Sus scrofa RAB11B (Uncharacterized protein)

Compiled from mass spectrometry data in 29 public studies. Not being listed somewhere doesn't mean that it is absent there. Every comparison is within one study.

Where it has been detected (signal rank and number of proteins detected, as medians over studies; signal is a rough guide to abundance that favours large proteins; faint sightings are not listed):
pancreatic ductal organoids | rank 150 of 8300 (1 study)
cecum | rank 140 of 3500 (1 study)
proximal colon | rank 260 of 3500 (1 study)
lung | rank 380 of 6100 (1 study)
caudate nucleus | rank 380 of 5100 (1 study)
pancreas | rank 430 of 6500 (2 studies, 330 to 530)
cerebral cortex | rank 400 of 4600 (1 study)
lung | rank 440 of 4600 (1 study)
lung upper lobe | rank 350 of 2900 (1 study)
lung lower lobe | rank 410 of 3200 (1 study)
anterior pituitary cells | rank 640 of 6400 (1 study)
stomach pylorus | rank 460 of 3000 (1 study)
distal colon | rank 470 of 3200 (1 study)
left atrium | rank 630 of 5200 (1 study)
granulosa cells | rank 510 of 3100 (1 study)
right atrium | rank 660 of 5200 (1 study)
ileum | rank 540 of 3300 (1 study)
oocytes | rank 430 of 1700 (1 study)
breast | rank 500 of 2200 (1 study)
left ventricle | rank 760 of 5000 (1 study)
jejunum | rank 680 of 3500 (1 study)
right ventricle | rank 820 of 5000 (1 study)
duodenum | rank 720 of 3500 (1 study)
heart | rank 590 of 2400 (1 study)
pituitary gland | rank 1000 of 6400 (1 study)
sperm | rank 500 of 1500 (2 studies, 360 to 640)
small intestine submucosa | rank 460 of 1300 (1 study)
sperm | rank 530 of 1700 (1 study)
vocal fold | rank 530 of 1600 (1 study)
liver | rank 1100 of 5600 (1 study)
heart left ventricle | rank 950 of 3500 (1 study)
skeletal muscle | rank 960 of 3000 (1 study)
heart | rank 680 of 1400 (1 study)
fermented sausage (Sus scrofa with Lactococcus lactis) | rank 930 of 1900 (1 study)
stomach fundus | rank 1200 of 2400 (1 study)
peripheral blood mononuclear cells | rank 1400 of 2800 (1 study)

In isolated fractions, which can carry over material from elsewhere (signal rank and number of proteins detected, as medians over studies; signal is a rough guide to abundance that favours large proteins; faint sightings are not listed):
seminal plasma, extracellular vesicles | rank 160 of 1200 (3 studies, 160 to 230)
gastric parietal cells, tubulovesicles | rank 550 of 2400 (1 study)
gastric parietal cells, stimulation-associated vesicles | rank 690 of 2400 (1 study)